## SCO6476 – Adenylosuccinate lyase, Streptomyces coelicolor

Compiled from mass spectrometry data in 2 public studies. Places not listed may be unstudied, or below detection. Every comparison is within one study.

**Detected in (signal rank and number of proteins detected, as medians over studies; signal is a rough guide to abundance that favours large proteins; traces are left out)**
- cultured cells | #680 of 1900 (2 studies, 320 to 1000)

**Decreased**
- strain 2H1I vs wild type — Streptomyces coelicolor colonies grown on SFM agar — 4.3x (n=3)
- strain 8H1B vs wild type — Streptomyces coelicolor colonies grown on SFM agar — 1.6x (n=3)
- strain 9H1A vs wild type — Streptomyces coelicolor colonies grown on SFM agar — 5.4x (n=3)
- strain 9H1B vs wild type — Streptomyces coelicolor colonies grown on SFM agar — 1.7x (n=3)